== dynamin-related protein DRPB (TGGT1_321620) in Toxoplasma gondii ==

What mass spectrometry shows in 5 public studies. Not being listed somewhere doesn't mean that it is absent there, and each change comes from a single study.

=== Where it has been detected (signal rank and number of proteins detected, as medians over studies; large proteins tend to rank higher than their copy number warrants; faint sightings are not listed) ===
• tachyzoites  no. 240 of 4400 (3 studies, 170 to 270)
• cultured cells  no. 240 of 2600 (1 study)

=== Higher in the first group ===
• cultured human cells | Toxoplasma gondii infection vs uninfected | quantified only in infected (n=6)